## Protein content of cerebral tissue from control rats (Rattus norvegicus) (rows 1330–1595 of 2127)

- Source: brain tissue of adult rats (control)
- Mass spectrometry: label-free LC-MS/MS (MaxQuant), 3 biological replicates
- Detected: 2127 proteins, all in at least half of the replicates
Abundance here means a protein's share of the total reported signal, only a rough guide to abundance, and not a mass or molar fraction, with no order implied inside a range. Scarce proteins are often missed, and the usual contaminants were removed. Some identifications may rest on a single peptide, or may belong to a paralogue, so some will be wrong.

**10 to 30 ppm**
- A0A096MJM1
- A0A096MKE2
- A0A0G2K4G3
- A0A0G2KAL9
- A0A0U1RRQ1
- ATP binding cassette subfamily E member 1 (Abce1) [D3ZD23]
- Lysophosphatidylserine lipase ABHD12 (Abhd12) [Q6AYT7]
- Acetyl-coenzyme A synthetase (Acss1) [D3ZZN3]
- ADAM metallopeptidase domain 22 (Adam22) [M0R5P8]
- ADP-ribosylhydrolase ARH3 (Adprs) [B0K017]
- Adenylosuccinate synthetase isozyme 2 (Adss2) [D4AEP0]
- Acylglycerol kinase, mitochondrial (Agk) [D3Z9L0]
- Apoptosis-inducing factor 1, mitochondrial (Aifm1) [Q924M6]
- GTP:AMP phosphotransferase AK3, mitochondrial (Ak3) [Q6P2A5]
- AMP deaminase 3 (Ampd3) [O09178]
- Ankyrin repeat and sterile alpha motif domain-containing protein 1B (Anks1b) [P0C6S7]
- AP complex subunit sigma (Ap3s1) [B2RZ62]
- Acylamino-acid-releasing enzyme (Apeh) [B2GVB7]
- Aspartoacylase (Aspa) [Q9R1T5]
- Calcium-transporting ATPase (Atp2b3) [A0A0G2K9Q6]
- B0BNJ4
- B1WBY5
- B2RYN3
- Large proline-rich protein BAG6 (Bag6) [Q6MG49]
- D-beta-hydroxybutyrate dehydrogenase, mitochondrial (Bdh1) [P29147]
- RCG58016 (C2cd2l) [Q5U2P5]
- Cell adhesion molecule 4 (Cadm4) [F1M7V6]
- Calcium/calmodulin-dependent protein kinase type 1 (Camk1) [Q63450]
- Calmodulin-regulated spectrin-associated protein 2 (Camsap2) [D4AEC2]
- Calpain, small subunit 1 (Capns1) [M0RD20]
- Cysteine--tRNA ligase, cytoplasmic (Cars1) [G3V9K0]
- Catalase (Cat) [P04762]
- Cell cycle and apoptosis regulator 2 (Ccar2) [F1LM55]
- CD59 glycoprotein (Cd59) [P27274]
- Centrosomal protein 170B (Cep170b) [D4A1G8]
- Claudin (Cldn11) [Q6IRG7]
- Enthoprotin (Clint1) [Q6DGF2]
- CAP-Gly domain-containing linker protein 1 (Clip1) [F1MAH8]
- Carboxymethylenebutenolidase homolog (Cmbl) [Q7TP52]
- UMP-CMP kinase 2, mitochondrial (Cmpk2) [D3ZC63]
- CCHC-type zinc finger nucleic acid binding protein (Cnbp) [P62634]
- Connector enhancer of kinase suppressor of ras 2 (Cnksr2) [Q9Z1T4]
- Canopy FGF signaling regulator 2 (Cnpy2) [A0JN30]
- Cytochrome c oxidase subunit 1 (Co I) [Q95938]
- Catechol O-methyltransferase (Comt) [P22734]
- COP9 signalosome subunit 7A (Cops7a) [G3V8Z9]
- COP9 signalosome complex subunit 8 (Cops8) [Q6P4Z9]
- Coronin (Coro2b) [F1LMV9]
- Copine-5 (Cpne5) [D3ZGN2]
- Carboxypeptidase Q (Cpq) [Q6IRK9]
- Carnitine O-acetyltransferase (Crat) [A0A0H2UI21]
- Crk-like protein (Crkl) [Q5U2U2]
- Lambda-crystallin homolog (Cryl1) [Q811X6]
- Cortactin-binding protein 2 (Cttnbp2) [Q2IBD4]
- Cullin-5 (Cul5) [Q9JJ31]
- NADH-cytochrome b5 reductase 3 (Cyb5r3) [P20070]
- Cyp46a1 protein (Cyp46a1) [F7EN52]
- Cytohesin-2 (Cyth2) [F1LSU6]
- CXXC motif containing zinc binding protein (Czib) [Q498R7]
- D3ZPE5
- D3ZRI1
- D3ZT16
- D4A746
- D4ABS5
- DAZ-associated protein 1 (Dazap1) [Q4KLZ3]
- Diacylglycerol kinase iota (Dgki) [F1MAB7]
- Dipeptidyl peptidase 2 (Dpp7) [Q9EPB1]
- Dystrobrevin (Dtna) [D4A772]
- Delta(3,5)-Delta(2,4)-dienoyl-CoA isomerase, mitochondrial (Ech1) [Q62651]
- Enoyl-CoA delta isomerase 2 (Eci2) [Q5XIC0]
- Eukaryotic translation initiation factor 1 (Eif1) [B0K008]
- Eukaryotic translation initiation factor 2 subunit 1 (Eif2s1) [P68101]
- Eukaryotic translation initiation factor 3 subunit D (Eif3d) [Q6AYK8]
- Eukaryotic translation initiation factor 3 subunit H (Eif3h) [Q6P9U8]
- Eukaryotic translation initiation factor 3 subunit J (Eif3j) [A0JPM9]
- Eukaryotic translation initiation factor 4 gamma, 3 (Eif4g3) [D4A554]
- Eukaryotic translation initiation factor 6 (Eif6) [Q3KRD8]
- EARP and GARP complex-interacting protein 1 (Eipr1) [F1LNX7]
- ELAV-like protein (Elavl4) [B0BMT8]
- Echinoderm microtubule-associated protein-like 2 (Eml2) [Q6P6T4]
- Protein enabled homolog (Enah) [A0A0G2K6I4]
- Electron transfer flavoprotein-ubiquinone oxidoreductase (Etfdh) [Q66HF3]
- Exocyst complex component Sec8 (Exoc4) [M0R649]
- Exocyst complex component 7 (Exoc7) [O54922]
- Exocyst complex component 8 (Exoc8) [O54924]
- F1LY19
- F1M6I9
- F1M6V8
- Fibrinogen alpha chain (Fga) [A1L114]
- Bis(5'-adenosyl)-triphosphatase (Fhit) [Q9JIX3]
- Flotillin-1 (Flot1) [Q9Z1E1]
- Lysosomal alpha-glucosidase (Gaa) [Q6P7A9]
- Gamma-aminobutyric acid receptor-associated protein-like 2 (Gabarapl2) [P60522]
- Guanidinoacetate N-methyltransferase (Gamt) [G3V960]
- Glycine cleavage system H protein, mitochondrial (Gcsh) [Q5I0P2]
- GDP-L-fucose synthase (Gfus) [G3V762]
- Golgi associated, gamma adaptin ear containing, ARF binding protein 1 (Gga1) [Q5FVF3]
- Glutaredoxin-related protein 5, mitochondrial (Glrx5) [D4ADD7]
- Guanine nucleotide-binding protein G(s) subunit alpha (Gnas) [B0BMW4]
- Guanine nucleotide-binding protein subunit beta-4 (Gnb4) [O35353]
- Guanine nucleotide-binding protein-like 1 (Gnl1) [A0A0G2K6Q5]
- Golgi reassembly stacking protein 2 (Gorasp2) [Q68G33]
- Metabotropic glycine receptor (Gpr158) [D4A6L0]
- Alanine aminotransferase 1 (Gpt) [P25409]
- GrpE protein homolog 1, mitochondrial (Grpel1) [P97576]
- glutathione-disulfide reductase (Gsr) [F1LRE1]
- Glutathione S-transferase kappa (Gstk1) [B6DYQ0]
- Glutathione S-transferase theta-2 (Gstt2) [B6DYQ9]
- Guanylate cyclase soluble subunit beta-1 (Gucy1b1) [Q8CH85]
- glycogenin glucosyltransferase (Gyg1) [F8WFR6]
- Heparin binding growth factor (Hdgf) [F1LPC7]
- 3-hydroxyisobutyryl-CoA hydrolase, mitochondrial (Hibch) [Q5XIE6]
- Adenosine 5'-monophosphoramidase HINT3 (Hint3) [A0A0G2K7W8]
- Huntingtin-interacting protein 1-related protein (Hip1r) [B5DFK5]
- Hydroxymethylglutaryl-CoA synthase, cytoplasmic (Hmgcs1) [P17425]
- Huntingtin (Htt) [G3V9P7]
- Intercellular adhesion molecule 5 (Icam5) [D4A435]
- Importin 7 (Ipo7) [D4AE96]
- Isochorismatase domain-containing protein 1 (Isoc1) [F2Z3T7]
- IST1 homolog (Ist1) [Q568Z6]
- Inter-alpha-trypsin inhibitor heavy chain H3 (Itih3) [D3ZBS2]
- Kelch repeat and BTB domain containing 11 (Kbtbd11) [D4A5J1]
- Kinesin light chain (Klc2) [B2GV74]
- Kynurenine--oxoglutarate transaminase 3 (Kyat3) [Q58FK9]
- [phosphatase 2A protein]-leucine-carboxy methyltransferase (Lcmt1) [G3V7V9]
- Protein lin-7 homolog C (Lin7c) [Q792I0]
- Lethal(2) giant larvae protein homolog 1 (Llgl1) [G3V6I1]
- Lipopolysaccharide-responsive and beige-like anchor protein (Lrba) [A0A0G2JYR4]
- Alpha-2-macroglobulin receptor-associated protein (Lrpap1) [Q99068]
- Leucine rich repeat containing 47 (Lrrc47) [F1LT49]
- M0R919
- Actin cross-linking family 7 (Macf1) [A0A0G2JWA8]
- Mono-ADP ribosylhydrolase 1 (Macrod1) [G3V8V6]
- Myelin-associated glycoprotein (Mag) [G3V9B3]
- Microtubule-associated protein 1S (Map1s) [A0A0H2UHQ3]
- MAP7 domain-containing protein 2 (Map7d2) [D4A4L4]
- Serine/threonine-protein kinase MARK2 (Mark2) [O08679]
- Calcium uniporter protein (Mcu) [A0A0G2K059]
- Myeloid leukemia factor 2 (Mlf2) [D3ZPN3]
- MOB-like protein phocein (Mob4) [Q9QYW3]
- Methylthioribose-1-phosphate isomerase (Mri1) [Q5HZE4]
- Large ribosomal subunit protein bL12m (Mrpl12) [D3ZXF9]
- phosphatidylinositol-3,5-bisphosphate 3-phosphatase (Mtmr1) [D3ZKK5]
- Serine/threonine-protein kinase mTOR (Mtor) [A0A0G2JX74]
- Metaxin 2 (Mtx2) [Q5U1Z9]
- Myelin expression factor 2 (Myef2) [D4AEI5]
- Myosin XVIIIa (Myo18a) [A0A0G2JY08]
- ATP-dependent (S)-NAD(P)H-hydrate dehydratase (Naxd) [D4AAT7]
- Neural cell adhesion molecule 1 (Ncam1) [A0A0G2K0M8]
- Neutral cholesterol ester hydrolase 1 (Nceh1) [B2GV54]
- Protein NDRG1 (Ndrg1) [Q6JE36]
- N-terminal EF-hand calcium-binding protein 2 (Necab2) [F1LQY6]
- E3 ubiquitin-protein ligase (Nedd4) [A0A0G2K0B4]
- Neurofilament medium polypeptide (Nefm) [G3V7S2]
- Nischarin (Nisch) [Q4G017]
- Neurolysin, mitochondrial (Nln) [A0A0G2JVK4]
- Glycylpeptide N-tetradecanoyltransferase 1 (Nmt1) [Q8K1Q0]
- Neuronal pentraxin-1 (Nptx1) [A0A0H2UHC1]
- Neuronal pentraxin receptor (Nptxr) [O35764]
- NAD(P)H dehydrogenase [quinone] 1 (Nqo1) [P05982]
- Neurexin-3 (Nrxn3) [Q07310]
- Cytosolic purine 5'-nucleotidase (Nt5c2) [D3ZMY7]
- 5'-nucleotidase domain containing 3 (Nt5dc3) [D3ZAI6]
- Diphosphoinositol polyphosphate phosphohydrolase 3-alpha (Nudt11) [D3ZYH3]
- ADP-ribose pyrophosphatase, mitochondrial (Nudt9) [Q5XIG0]
- OCIA domain containing 2 (Ociad2) [D4A4Q4]
- Platelet-activating factor acetylhydrolase IB subunit alpha1 (Pafah1b3) [O35263]
- Serine/threonine-protein kinase PAK 2 (Pak2) [Q64303]
- Propionyl-CoA carboxylase beta chain, mitochondrial (Pccb) [P07633]
- Protocadherin 1 (Pcdh1) [A0A0G2K6T9]
- cAMP and cAMP-inhibited cGMP 3',5'-cyclic phosphodiesterase 10A (Pde10a) [Q9QYJ6]
- Protein disulfide-isomerase A4 (Pdia4) [G3V6T7]
- PDZ and LIM domain protein 5 (Pdlim5) [Q62920]
- Prefoldin subunit 2 (Pfdn2) [B0BN18]
- Serine/threonine-protein phosphatase PGAM5, mitochondrial (Pgam5) [G3V9N1]
- Glycerol-3-phosphate phosphatase (Pgp) [D3ZDK7]
- Phosphatidylinositol binding clathrin assembly protein (Picalm) [A0A0G2JUQ5]
- Membrane-associated phosphatidylinositol transfer protein 1 (Pitpnm1) [Q5U2N3]
- Phosphatidylinositol transfer protein, membrane-associated 2 (Pitpnm2) [F1LXD6]
- 1-phosphatidylinositol 4,5-bisphosphate phosphodiesterase gamma (Plcg1) [G3V845]
- Phosphoinositide phospholipase C (Plcl2) [F1M324]
- Carboxypeptidase (Ppgb) [Q6AYS3]
- Protein phosphatase 1B (Ppm1b) [P35815]
- Protein phosphatase 1H (Ppm1h) [Q5M821]
- E3 ubiquitin-protein ligase PPP1R11 (Ppp1r11) [Q6MFY6]
- Protein phosphatase 1 regulatory subunit 12A (Ppp1r12a) [Q10728]
- Protein phosphatase 1 regulatory subunit 14A (Ppp1r14a) [Q99MC0]
- Neurabin-1 (Ppp1r9a) [O35867]
- PRA1 family protein (Praf2) [A0A0G2JTX2]
- PC4 and SFRS1-interacting protein (Psip1) [F1SW39]
- Proteasome subunit beta type-3 (Psmb3) [P40112]
- 26S proteasome non-ATPase regulatory subunit 5 (Psmd5) [G3V8G2]
- 26S proteasome non-ATPase regulatory subunit 8 (Psmd8) [Q3B8P5]
- Proteasome activator complex subunit 2 (Psme2) [Q63798]
- Phosphoserine phosphatase (Psph) [Q5M819]
- Tyrosine-protein phosphatase non-receptor type 23 (Ptpn23) [F1M951]
- protein-tyrosine-phosphatase (Ptpn5) [Q56A30]
- Pyrroline-5-carboxylate reductase 3 (Pycr3) [Q5PQJ6]
- Q3KRF2
- Q5RJK6
- Q6AZ35
- Glutamine--tRNA ligase (Qars1) [Q66H61]
- Rab3 GTPase-activating protein catalytic subunit (Rab3gap1) [P69735]
- RAB GTPase activating protein 1 (Rabgap1) [D3ZX42]
- RAN binding protein 3 (Ranbp3) [M0R5Q3]
- Histone-binding protein RBBP7 (Rbbp7) [Q71UF4]
- E3 ubiquitin-protein ligase RBX1 (Rbx1) [Q498D8]
- Reticulocalbin-1 (Rcn1) [D3ZUB0]
- Dolichyl-diphosphooligosaccharide--protein glycosyltransferase subunit 2 (Rpn2) [A0A0G2K757]
- Ryanodine receptor 2 (Ryr2) [B0LPN4]
- Phosphatidylinositol-3-phosphatase SAC1 (Sacm1l) [Q9ES21]
- SUMO-activating enzyme subunit 1 (Sae1) [Q6AXQ0]
- small monomeric GTPase (Sar1a) [Q6AY18]
- Secretogranin-2 (Scg2) [P10362]
- Secernin 3 (Scrn3) [A0A0G2K189]
- Protein SEC13 homolog (Sec13) [Q5XFW8]
- SEC24 homolog C, COPII coat complex component (Sec24c) [A0A0G2JZF0]
- Methanethiol oxidase (Selenbp1) [Q8VIF7]
- Serpin family A member 1 (Serpina1) [A0A0G2JY31]
- Small G protein signaling modulator 1 (Sgsm1) [D3ZAS2]
- Endophilin-B1 (Sh3glb1) [Q6AYE2]
- Sodium-driven chloride bicarbonate exchanger (Slc4a10) [Q80ZA5]
- Spermine synthase (Sms) [Q3MIE9]
- Sorting nexin 27 (Snx27) [G3V8U4]
- Sorting nexin 4 (Snx4) [E9PU13]
- C-Jun-amino-terminal kinase-interacting protein 4 (Spag9) [E9PSJ4]
- Sepiapterin reductase (Spr) [B2RYK3]
- Spermidine synthase (Srm) [Q99MI5]
- Serine/threonine-protein kinase 24 (Stk24) [B0LT89]
- Serine/threonine-protein kinase 32C (Stk32c) [D4A3D9]
- STE20/SPS1-related proline-alanine-rich protein kinase (Stk39) [O88506]
- Syntaxin-7 (Stx7) [O70257]
- Activated RNA polymerase II transcriptional coactivator p15 (Sub1) [Q63396]
- Tectonin beta-propeller repeat-containing protein 1 (Tecpr1) [Q3ZBA0]
- TIAM Rac1 associated GEF 2 (Tiam2) [D3ZMS5]
- Mitochondrial import inner membrane translocase subunit Tim9 (Timm9) [Q9WV97]
- TIP41-like protein (Tiprl) [A2VCX1]
- Transmembrane emp24 domain-containing protein 10 (Tmed10) [Q63584]
- Transmembrane emp24 domain-containing protein 7 (Tmed7) [D3ZTX0]
- Transmembrane protein 11 (Tmem11) [A0A0G2JUS7]
- Transmembrane protein 163 (Tmem163) [A9CMA6]
- Cell cycle control protein (Tmem30a) [A0A0G2JXG3]
- Transmembrane protein 33 (Tmem33) [A0A0H2UHA6]
- Thioredoxin-related transmembrane protein 2 (Tmx2) [Q5XIK2]
- Transportin 2 (Tnpo2) [D3ZER6]
- Translocase of outer mitochondrial membrane 40 (Tomm40) [G3V8F5]
- TPD52 like 1 (Tpd52l1) [A0A0G2K8M7]
- Tropomyosin alpha-4 chain (Tpm4) [P09495]
- Tumor protein p63-regulated gene 1-like protein (Tprg1l) [A8WCF8]
- Trafficking protein particle complex subunit 3 (Trappc3) [Q5U1Z2]
- E3 ubiquitin-protein ligase TRIM9 (Trim9) [Q91ZY8]
- TSC22 domain family protein 1 (Tsc22d1) [P62501]
- Tumor susceptibility gene 101 protein (Tsg101) [Q6IRE4]
- Pre-rRNA-processing protein TSR2 homolog (Tsr2) [B0BN59]
- Thioredoxin domain-containing protein 17 (Txndc17) [B0K010]
- SUMO-activating enzyme subunit 2 (Uba2) [B1WC32]
- NEDD8-activating enzyme E1 catalytic subunit (Uba3) [Q99MI7]
- SUMO-conjugating enzyme UBC9 (Ube2i) [A0A0G2KB55]
- Ubiquitin-fold modifier-conjugating enzyme 1 (Ufc1) [Q6BBI8]
- Ubiquitin recognition factor in ER-associated degradation protein 1 (Ufd1) [Q9ES53]
- Vacuolar protein sorting-associated protein 4A (Vps4a) [Q793F9]
- Vesicle transport through interaction with t-SNAREs homolog 1B (Vti1b) [F1LNC4]
- Wiskott-Aldrich syndrome protein family member (Wasf3) [M0R7F3]
- WD repeat-containing protein 44 (Wdr44) [Q9R037]
- Wolframin (Wfs1) [Q9JLT5]
- Exportin 7 (Xpo7) [A0A0G2JWA3]